Protein abundance in sotorasib-naive human SW1463 rectal cancer cells treated with DMSO (rows 1–374 of 8605)

SW1463 is a human rectal adenocarcinoma cell line that carries the KRAS G12C mutation, making it a model for the covalent KRAS G12C inhibitor sotorasib. These cells had not been exposed to the drug and received only the DMSO vehicle. Whole-cell lysates were measured by label-free data-independent mass spectrometry.

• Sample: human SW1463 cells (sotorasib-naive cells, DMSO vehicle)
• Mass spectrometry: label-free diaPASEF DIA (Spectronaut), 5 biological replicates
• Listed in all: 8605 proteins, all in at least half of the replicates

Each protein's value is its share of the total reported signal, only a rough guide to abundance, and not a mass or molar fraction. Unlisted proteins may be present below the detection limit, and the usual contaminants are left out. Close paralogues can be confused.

gene_name	name	share (%)
ACTB	Actin, cytoplasmic 1	2.5
H2BC11/H2BC17/H2BC3/…	Histone H2B type 1-J	1.6
GAPDH	Glyceraldehyde-3-phosphate dehydrogenase	1.1
KRT8	Keratin, type II cytoskeletal 8	0.98
H4C1	Histone H4	0.95
EEF1A1	Elongation factor 1-alpha 1	0.92
KRT18	Keratin, type I cytoskeletal 18	0.9
HSP90B1	Endoplasmin	0.73
H2AC11/H2AC12/H2AC14/…	Histone H2A type 1	0.64
TUBA1B	Tubulin alpha-1B chain	0.58
HSPD1	60 kDa heat shock protein, mitochondrial	0.52
HSPA8	Heat shock cognate 71 kDa protein	0.52
H3C1	Histone H3.1	0.52
HSPA5	Endoplasmic reticulum chaperone BiP	0.49
PPIA	Peptidyl-prolyl cis-trans isomerase A	0.46
LDHB	L-lactate dehydrogenase B chain	0.44
NPM1	Nucleophosmin	0.42
TUBB4B	Tubulin beta-4B chain	0.42
TPI1	Triosephosphate isomerase	0.42
H2BC12L	Histone H2B type F-S	0.39
ENO1	Alpha-enolase	0.39
NCL	Nucleolin	0.38
HSP90AA1	Heat shock protein HSP 90-alpha	0.37
YWHAB	14-3-3 protein beta/alpha	0.37
NME2	Nucleoside diphosphate kinase B	0.37
YWHAZ	14-3-3 protein zeta/delta	0.36
ALDOA	Fructose-bisphosphate aldolase A	0.36
HSP90AB1	Heat shock protein HSP 90-beta	0.35
LDHA	L-lactate dehydrogenase A chain	0.35
MDH2	Malate dehydrogenase, mitochondrial	0.34
H3-7	Histone H3-7	0.29
PDIA4	Protein disulfide-isomerase A4	0.28
PRDX2	Peroxiredoxin-2	0.27
CANX	Calnexin	0.27
H1-4	Histone H1.4	0.27
ATP5F1B	ATP synthase F(1) complex subunit beta, mitochondrial	0.26
RAN	GTP-binding nuclear protein Ran	0.25
LGALS4	Galectin-4	0.25
ACTG1	Actin, cytoplasmic 2	0.25
PRDX1	Peroxiredoxin-1	0.25
KRT19	Keratin, type I cytoskeletal 19	0.24
VDAC1	Non-selective voltage-gated ion channel VDAC1	0.23
GSTP1	Glutathione S-transferase P	0.23
TUBB	Tubulin beta chain	0.22
PKM	Pyruvate kinase PKM	0.22
CFL1	Cofilin-1	0.22
HNRNPK	Heterogeneous nuclear ribonucleoprotein K	0.21
ATP1A1	Sodium/potassium-transporting ATPase subunit alpha-1	0.21
P4HB	Protein disulfide-isomerase	0.21
HSPA9	Stress-70 protein, mitochondrial	0.21
ATP5F1A	ATP synthase F(1) complex subunit alpha, mitochondrial	0.21
EEF2	Elongation factor 2	0.21
RPSA	Small ribosomal subunit protein uS2	0.2
SLC25A4	ADP/ATP translocase 1	0.19
HSPE1	10 kDa heat shock protein, mitochondrial	0.19
CALR	Calreticulin	0.18
HNRNPA1L3	Heterogeneous nuclear ribonucleoprotein A1-like 3	0.18
LGALS3	Galectin-3	0.18
PDIA6	Protein disulfide-isomerase A6	0.18
HNRNPA1	Heterogeneous nuclear ribonucleoprotein A1	0.17
FASN	Fatty acid synthase	0.17
AHCY	Adenosylhomocysteinase	0.17
TKT	Transketolase	0.17
TXN	Thioredoxin	0.17
HNRNPC	Heterogeneous nuclear ribonucleoprotein C	0.17
UBA1	Ubiquitin-like modifier-activating enzyme 1	0.16
PFN1	Profilin-1	0.16
ABCB6	ATP-binding cassette sub-family B member 6	0.16
AGR3	Anterior gradient protein 3	0.16
AGR2	Anterior gradient protein 2 homolog	0.15
RPL12	Large ribosomal subunit protein uL11	0.15
SLC25A5	ADP/ATP translocase 2	0.15
ANXA2	Annexin A2	0.15
NQO1	NAD(P)H dehydrogenase [quinone] 1	0.15
TRAP1	Heat shock protein 75 kDa, mitochondrial	0.15
PDIA3	Protein disulfide-isomerase A3	0.15
GPI	Glucose-6-phosphate isomerase	0.14
TALDO1	Transaldolase	0.14
PEBP1	Phosphatidylethanolamine-binding protein 1	0.14
EEF1D	Elongation factor 1-delta	0.14
020		0.14
DPYSL5	Dihydropyrimidinase-related protein 5	0.14
HNRNPA2B1	Heterogeneous nuclear ribonucleoproteins A2/B1	0.14
NMT1	Glycylpeptide N-tetradecanoyltransferase 1	0.13
RAB1A	Ras-related protein Rab-1A	0.13
EIF4A1	Eukaryotic initiation factor 4A-I	0.13
CLTC	Clathrin heavy chain 1	0.13
ALDH2	Aldehyde dehydrogenase, mitochondrial	0.13
VDAC2	Non-selective voltage-gated ion channel VDAC2	0.13
EEF1G	Elongation factor 1-gamma	0.13
EFTUD2	116 kDa U5 small nuclear ribonucleoprotein component	0.13
ACTA1	Actin alpha 1, skeletal muscle	0.13
FABP5	Fatty acid-binding protein 5	0.13
PPIB	Peptidyl-prolyl cis-trans isomerase B	0.13
ESD	S-formylglutathione hydrolase	0.13
CLIC1	Chloride intracellular channel protein 1	0.12
RPS27A	Ubiquitin-ribosomal protein eS31 fusion protein	0.12
CS	Citrate synthase, mitochondrial	0.12
LRPPRC	Leucine-rich PPR motif-containing protein, mitochondrial	0.12
H1-5	Histone H1.5	0.12
BUB1	Mitotic checkpoint serine/threonine-protein kinase BUB1	0.12
GANAB	Neutral alpha-glucosidase AB	0.12
CCT2	T-complex protein 1 subunit beta	0.12
HMGB1	High mobility group protein B1	0.12
CCT8	T-complex protein 1 subunit theta	0.12
PTBP1	Polypyrimidine tract-binding protein 1	0.12
UPF2	Regulator of nonsense transcripts 2	0.12
RPLP2	Large ribosomal subunit protein P2	0.12
RPLP1	Large ribosomal subunit protein P1	0.12
DDX39B	Spliceosome RNA helicase DDX39B	0.11
MDH1	Malate dehydrogenase, cytoplasmic	0.11
PRDX4	Peroxiredoxin-4	0.11
VCP	Transitional endoplasmic reticulum ATPase	0.11
HFE	Hereditary hemochromatosis protein	0.11
PTMA	Prothymosin alpha	0.11
MTHFD1	C-1-tetrahydrofolate synthase, cytoplasmic	0.11
RAB7A	Ras-related protein Rab-7a	0.11
PHB1	Prohibitin 1	0.11
RPS3	Small ribosomal subunit protein uS3	0.1
CKMT1A	Creatine kinase U-type, mitochondrial	0.1
TUFM	Elongation factor Tu, mitochondrial	0.1
AKR1C3	Aldo-keto reductase family 1 member C3	0.1
RPS7	Small ribosomal subunit protein eS7	0.1
PRDX5	Peroxiredoxin-5, mitochondrial	0.099
IDH2	Isocitrate dehydrogenase [NADP], mitochondrial	0.099
ARPC4	Actin-related protein 2/3 complex subunit 4	0.098
MAL2	Protein MAL2	0.097
S100A6	Protein S100-A6	0.097
ATP1B1	Sodium/potassium-transporting ATPase subunit beta-1	0.095
RPS16	Small ribosomal subunit protein uS9	0.095
HYOU1	Hypoxia up-regulated protein 1	0.094
PGK1	Phosphoglycerate kinase 1	0.094
CCT6B	T-complex protein 1 subunit zeta-2	0.093
TFRC	Transferrin receptor protein 1	0.093
CBR1	Carbonyl reductase [NADPH] 1	0.092
RPL9	Large ribosomal subunit protein uL6	0.092
ARF3	ADP-ribosylation factor 3	0.092
RBCK1	RanBP-type and C3HC4-type zinc finger-containing protein 1	0.092
CCT4	T-complex protein 1 subunit delta	0.091
PSMA1	Proteasome subunit alpha type-1	0.091
TUBA4A	Tubulin alpha-4A chain	0.09
CALM1/CALM2/CALM3	Calmodulin-1	0.09
IDH1	Isocitrate dehydrogenase [NADP] cytoplasmic	0.09
RAB6A	Ras-related protein Rab-6A	0.088
PHGDH	D-3-phosphoglycerate dehydrogenase	0.088
ATIC	Bifunctional purine biosynthesis protein ATIC	0.087
LRRC59	Leucine-rich repeat-containing protein 59	0.087
RACK1	Small ribosomal subunit protein RACK1	0.087
RPN1	Dolichyl-diphosphooligosaccharide--protein glycosyltransferase subunit 1	0.086
ACTN4	Alpha-actinin-4	0.086
RPS27	Small ribosomal subunit protein eS27	0.086
GFPT1	Glutamine--fructose-6-phosphate aminotransferase [isomerizing] 1	0.086
DDOST	Dolichyl-diphosphooligosaccharide--protein glycosyltransferase 48 kDa subunit	0.085
PGD	6-phosphogluconate dehydrogenase, decarboxylating	0.085
CTSD	Cathepsin D	0.084
RPS3A	Small ribosomal subunit protein eS1	0.084
HSPA4	Heat shock 70 kDa protein 4	0.082
RPL6	Large ribosomal subunit protein eL6	0.081
UGDH	UDP-glucose 6-dehydrogenase	0.081
SERPINB1	Leukocyte elastase inhibitor	0.08
PABPC1	Polyadenylate-binding protein 1	0.079
GSTO1	Glutathione S-transferase omega-1	0.079
HSD17B10	3-hydroxyacyl-CoA dehydrogenase type-2	0.079
KPNB1	Importin subunit beta-1	0.079
PA2G4	Proliferation-associated protein 2G4	0.079
RPS25	Small ribosomal subunit protein eS25	0.078
COPA	Coatomer subunit alpha	0.078
PHB2	Prohibitin-2	0.077
SLC12A2	Solute carrier family 12 member 2	0.077
APEX1	DNA repair nuclease/redox regulator APEX1	0.076
MACROH2A1	Core histone macro-H2A.1	0.076
SSBP1	Single-stranded DNA-binding protein, mitochondrial	0.076
ILF2	Interleukin enhancer-binding factor 2	0.076
PGAM1	Phosphoglycerate mutase 1	0.076
VIL1	Villin-1	0.075
DAD1	Dolichyl-diphosphooligosaccharide--protein glycosyltransferase subunit DAD1	0.075
HSPA1A/HSPA1B	Heat shock 70 kDa protein 1A	0.075
SHMT2	Serine hydroxymethyltransferase, mitochondrial	0.075
HNRNPU	Heterogeneous nuclear ribonucleoprotein U	0.074
NONO	Non-POU domain-containing octamer-binding protein	0.074
PCNA	Proliferating cell nuclear antigen	0.074
IARS1	Isoleucine--tRNA ligase, cytoplasmic	0.074
RPS2	Small ribosomal subunit protein uS5	0.074
RPL10A	Large ribosomal subunit protein uL1	0.074
MT-CO2	Cytochrome c oxidase subunit 2	0.074
HSPH1	Heat shock protein 105 kDa	0.073
PAICS	Bifunctional phosphoribosylaminoimidazole carboxylase/phosphoribosylaminoimidazole succinocarboxamide synthetase	0.073
SSB	Lupus La protein	0.073
RPS20	Small ribosomal subunit protein uS10	0.073
MYH9	Myosin-9	0.072
HSD17B12	Very-long-chain 3-oxoacyl-CoA reductase	0.071
SND1	Staphylococcal nuclease domain-containing protein 1	0.071
TPM3	Tropomyosin alpha-3 chain	0.071
GOT2	Aspartate aminotransferase, mitochondrial	0.071
ATP2A2	Sarcoplasmic/endoplasmic reticulum calcium ATPase 2	0.071
SRSF3	Serine/arginine-rich splicing factor 3	0.07
SUB1	Activated RNA polymerase II transcriptional coactivator p15	0.07
RALY	RNA-binding protein Raly	0.07
EIF6	Eukaryotic translation initiation factor 6	0.07
RPS9	Small ribosomal subunit protein uS4	0.07
RPL11	Large ribosomal subunit protein uL5	0.069
SULT1A3/SULT1A4	Sulfotransferase 1A3	0.069
YWHAE	14-3-3 protein epsilon	0.068
ALDH9A1	4-trimethylaminobutyraldehyde dehydrogenase	0.068
GOT1	Aspartate aminotransferase, cytoplasmic	0.068
PRDX6	Peroxiredoxin-6	0.067
WDR1	WD repeat-containing protein 1	0.067
CCT6A	T-complex protein 1 subunit zeta	0.066
DHX9	ATP-dependent RNA helicase A	0.066
ACLY	ATP-citrate synthase	0.066
BSG	Basigin	0.066
GART	Trifunctional purine biosynthetic protein adenosine-3	0.066
CTNNB1	Catenin beta-1	0.066
BUB3	Mitotic checkpoint protein BUB3	0.066
LARS1	Leucine--tRNA ligase, cytoplasmic	0.065
AKR1C1	Aldo-keto reductase family 1 member C1	0.065
DDAH1	N(G),N(G)-dimethylarginine dimethylaminohydrolase 1	0.065
TSPAN8	Tetraspanin-8	0.065
SPTBN1	Spectrin beta chain, non-erythrocytic 1	0.065
GDI2	Rab GDP dissociation inhibitor beta	0.064
ACTN1	Alpha-actinin-1	0.064
ASNS	Asparagine synthetase [glutamine-hydrolyzing]	0.064
RPL13	Large ribosomal subunit protein eL13	0.064
RPS18	Small ribosomal subunit protein uS13	0.064
XRCC5	X-ray repair cross-complementing protein 5	0.063
HNRNPH1	Heterogeneous nuclear ribonucleoprotein H	0.063
RPL7A	Large ribosomal subunit protein eL8	0.063
RPS19	Small ribosomal subunit protein eS19	0.063
HNRNPAB	Heterogeneous nuclear ribonucleoprotein A/B	0.063
RPN2	Dolichyl-diphosphooligosaccharide--protein glycosyltransferase subunit 2	0.062
DYNC1H1	Cytoplasmic dynein 1 heavy chain 1	0.062
ANXA4	Annexin A4	0.062
RPL15	Large ribosomal subunit protein eL15	0.062
PSMA7	Proteasome subunit alpha type-7	0.061
DARS1	Aspartate--tRNA ligase, cytoplasmic	0.061
RAB2A	Ras-related protein Rab-2A	0.061
IPO5	Importin-5	0.06
SUCLG1	Succinate--CoA ligase [ADP/GDP-forming] subunit alpha, mitochondrial	0.06
DDB1	DNA damage-binding protein 1	0.06
ABCB1	ATP-dependent translocase ABCB1	0.06
RAB5C	Ras-related protein Rab-5C	0.06
ETFB	Electron transfer flavoprotein subunit beta	0.06
HNRNPF	Heterogeneous nuclear ribonucleoprotein F	0.06
RPS4X	Small ribosomal subunit protein eS4, X isoform	0.059
ALDH1B1	Aldehyde dehydrogenase X, mitochondrial	0.059
SYNCRIP	Heterogeneous nuclear ribonucleoprotein Q	0.059
APMAP	Adipocyte plasma membrane-associated protein	0.059
LAP3	Cytosol aminopeptidase	0.059
ABHD14B	Putative protein-lysine deacylase ABHD14B	0.059
PARK7	Parkinson disease protein 7	0.059
CCT5	T-complex protein 1 subunit epsilon	0.059
EIF2S3	Eukaryotic translation initiation factor 2 subunit 3	0.058
COPS5	COP9 signalosome complex subunit 5	0.058
RPL31	Large ribosomal subunit protein eL31	0.058
CAPZA2	F-actin-capping protein subunit alpha-2	0.058
H1-2	Histone H1.2	0.058
RNPEP	Aminopeptidase B	0.058
CAD	Multifunctional protein CAD	0.058
DDX5	Probable ATP-dependent RNA helicase DDX5	0.058
TARS1	Threonine--tRNA ligase 1, cytoplasmic	0.057
FH	Fumarate hydratase, mitochondrial	0.057
EIF2S1	Eukaryotic translation initiation factor 2 subunit 1	0.057
RPL3	Large ribosomal subunit protein uL3	0.057
RAB11A	Ras-related protein Rab-11A	0.057
ILF3	Interleukin enhancer-binding factor 3	0.057
RPS11	Small ribosomal subunit protein uS17	0.057
RPLP0	Large ribosomal subunit protein uL10	0.057
SNRPD2	Small nuclear ribonucleoprotein Sm D2	0.056
COX4I1	Cytochrome c oxidase subunit 4 isoform 1, mitochondrial	0.056
HNRNPD	Heterogeneous nuclear ribonucleoprotein D0	0.056
OPLAH	5-oxoprolinase	0.056
PLGRKT	Plasminogen receptor (KT)	0.055
SLC25A3	Solute carrier family 25 member 3	0.055
CNDP2	Cytosolic non-specific dipeptidase	0.055
PCBP1	Poly(rC)-binding protein 1	0.055
SPTAN1	Spectrin alpha chain, non-erythrocytic 1	0.054
PSMA3	Proteasome subunit alpha type-3	0.054
CCT3	T-complex protein 1 subunit gamma	0.054
RPL7	Large ribosomal subunit protein uL30	0.054
SORD	Sorbitol dehydrogenase	0.054
HNRNPR	Heterogeneous nuclear ribonucleoprotein R	0.054
RPL23	Large ribosomal subunit protein uL14	0.053
PCK2	Phosphoenolpyruvate carboxykinase [GTP], mitochondrial	0.053
ANXA5	Annexin A5	0.053
RPS5	Small ribosomal subunit protein uS7	0.053
TUBB3	Tubulin beta-3 chain	0.053
CCDC97	Coiled-coil domain-containing protein 97	0.053
ANP32A	Acidic leucine-rich nuclear phosphoprotein 32 family member A	0.052
MYL6	Myosin light polypeptide 6	0.052
PSMB1	Proteasome subunit beta type-1	0.052
LAMP1	Lysosome-associated membrane glycoprotein 1	0.052
CAPN1	Calpain-1 catalytic subunit	0.052
POTEI	POTE ankyrin domain family member I	0.052
LMNA	Prelamin-A/C	0.052
FLNB	Filamin-B	0.052
SNRPD1	Small nuclear ribonucleoprotein Sm D1	0.052
ACSS1	Acetyl-coenzyme A synthetase 2-like, mitochondrial	0.052
ATP1B3	Sodium/potassium-transporting ATPase subunit beta-3	0.052
RCC2	Protein RCC2	0.051
HDGF	Hepatoma-derived growth factor	0.051
PSMA5	Proteasome subunit alpha type-5	0.051
PARP1	Poly [ADP-ribose] polymerase 1	0.051
DPP3	Dipeptidyl peptidase 3	0.051
TCP1	T-complex protein 1 subunit alpha	0.051
THEM6	Protein THEM6	0.051
ATP5F1D	ATP synthase F(1) complex subunit delta, mitochondrial	0.051
VAV2	Guanine nucleotide exchange factor VAV2	0.051
H2AZ1/H2AZ2	Histone H2A.Z	0.051
RPL26	Large ribosomal subunit protein uL24	0.051
RPS13	Small ribosomal subunit protein uS15	0.051
ASS1	Argininosuccinate synthase	0.051
C11orf98	Uncharacterized protein C11orf98	0.05
BOLA2	BolA-like protein 2	0.05
AKR1A1	Aldo-keto reductase family 1 member A1	0.05
NUDC	Nuclear migration protein nudC	0.05
KRT20	Keratin, type I cytoskeletal 20	0.05
NPEPPS	Aminopeptidase	0.05
RPS26	Small ribosomal subunit protein eS26	0.05
RPL5	Large ribosomal subunit protein uL18	0.05
RPL30	Large ribosomal subunit protein eL30	0.05
RPS23	Small ribosomal subunit protein uS12	0.05
HNRNPL	Heterogeneous nuclear ribonucleoprotein L	0.049
PSME2	Proteasome activator complex subunit 2	0.049
SET	Protein SET	0.049
ETHE1	Persulfide dioxygenase ETHE1, mitochondrial	0.049
FARSA	Phenylalanine--tRNA ligase alpha subunit	0.049
PRKDC	DNA-dependent protein kinase catalytic subunit	0.049
PDCD6IP	Programmed cell death 6-interacting protein	0.049
CSTB	Cystatin-B	0.049
MYO15B	Unconventional myosin-XVB	0.049
ME1	NADP-dependent malic enzyme	0.048
EIF5A	Eukaryotic translation initiation factor 5A-1	0.048
STT3A	Dolichyl-diphosphooligosaccharide--protein glycosyltransferase subunit STT3A	0.048
CSE1L	Exportin-2	0.048
RPL23A	Large ribosomal subunit protein uL23	0.048
EEF1B2	Elongation factor 1-beta	0.048
016		0.048
PPP2R1A	Serine/threonine-protein phosphatase 2A 65 kDa regulatory subunit A alpha isoform	0.048
LYPLA1	Acyl-protein thioesterase 1	0.048
EZR	Ezrin	0.048
HSD17B4	Peroxisomal multifunctional enzyme type 2	0.048
UQCRC2	Cytochrome b-c1 complex subunit 2, mitochondrial	0.048
RPL18	Large ribosomal subunit protein eL18	0.048
MTTP	Microsomal triglyceride transfer protein large subunit	0.047
VARS1	Valine--tRNA ligase	0.047
GCN1	Stalled ribosome sensor GCN1	0.047
STIP1	Stress-induced-phosphoprotein 1	0.047
MARS1	Methionine--tRNA ligase, cytoplasmic	0.047
RPS10-NUDT3	diphosphoinositol-polyphosphate diphosphatase	0.047
UQCR10	Cytochrome b-c1 complex subunit 9	0.047
PCBP2	Poly(rC)-binding protein 2	0.047
NDUFA4	Cytochrome c oxidase subunit NDUFA4	0.047
ATP5MG	ATP synthase F(0) complex subunit g, mitochondrial	0.046
CCT7	T-complex protein 1 subunit eta	0.046
ARCN1	Coatomer subunit delta	0.046
SNRPG	Small nuclear ribonucleoprotein G	0.046
FARSB	Phenylalanine--tRNA ligase beta subunit	0.046
SRSF2	Serine/arginine-rich splicing factor 2	0.046
FYCO1	FYVE and coiled-coil domain-containing protein 1	0.046
MAOA	Amine oxidase [flavin-containing] A	0.046
RPS8	Small ribosomal subunit protein eS8	0.046
PLS1	Plastin-1	0.046
SNRPN	Small nuclear ribonucleoprotein-associated protein N	0.046
PLEKHA6	Pleckstrin homology domain-containing family A member 6	0.046
PSAT1	Phosphoserine aminotransferase	0.045
ATP5PO	ATP synthase peripheral stalk subunit OSCP, mitochondrial	0.045
PSMB2	Proteasome subunit beta type-2	0.045
PRMT5	Protein arginine N-methyltransferase 5	0.045
EIF3B	Eukaryotic translation initiation factor 3 subunit B	0.045
GMPS	GMP synthase [glutamine-hydrolyzing]	0.045
OAT	Ornithine aminotransferase, mitochondrial	0.045
RBMX	RNA-binding motif protein, X chromosome	0.045
APRT	Adenine phosphoribosyltransferase	0.045
SUPT16H	FACT complex subunit SPT16	0.045

The most abundant proteins include keratins 8, 18 and 19 and the intestinal lectin galectin-4 (LGALS4), in keeping with a colorectal epithelial origin. ER chaperones such as endoplasmin, BiP, calnexin and PDIA4 also rank highly alongside glycolytic enzymes and histones.